CTHT_0045080 (Putative exosome complex protein), Chaetomium thermophilum

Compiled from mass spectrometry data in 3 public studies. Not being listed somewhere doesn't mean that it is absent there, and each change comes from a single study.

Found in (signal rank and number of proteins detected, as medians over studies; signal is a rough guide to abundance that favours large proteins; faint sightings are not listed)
cultured cells	#2400 of 5000 (1 study)

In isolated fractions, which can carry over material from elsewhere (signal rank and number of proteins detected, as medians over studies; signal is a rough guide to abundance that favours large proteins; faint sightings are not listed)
cultured cells, high-molecular-weight SEC fractions	#600 of 3000 (1 study)

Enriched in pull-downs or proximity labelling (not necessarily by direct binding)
ribosome-pellet fraction of anti-FLAG pull-downs from Chaetomium thermophilum membranes; SND3-TwinStrep/CCDC47-FLAG pull-down vs wild-type control pull-down, both in the ribosome-pellet fraction: quantified only in SND3/CCDC47 pellet (n=4)